At5g56730, Zinc protease PQQL-like, Arabidopsis thaliana

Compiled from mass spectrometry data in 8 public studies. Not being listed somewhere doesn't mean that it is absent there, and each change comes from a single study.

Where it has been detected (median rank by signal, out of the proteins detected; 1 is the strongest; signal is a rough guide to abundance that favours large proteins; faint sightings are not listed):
embryo; #180 of 1900 (1 study)
leaf epidermis; #1800 of 3700 (1 study)
whole plant; #3300 of 10000 (1 study)
root; #3000 of 6600 (3 studies, 2100 to 3600)

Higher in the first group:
pNHP1 line vs wild type — leaves of 28-day-old Arabidopsis thaliana plants — 5.5-fold (n=3)
pNHP2 line vs wild type — leaves of 28-day-old Arabidopsis thaliana plants — 6-fold (n=3)

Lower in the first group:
nitrogen starvation vs control with nitrogen, in atg5 knockout — Arabidopsis thaliana plants — 3.1-fold (n=4)
carbon starvation vs control with carbon, in atg7 knockout — Arabidopsis thaliana plants — 1.7-fold (n=4)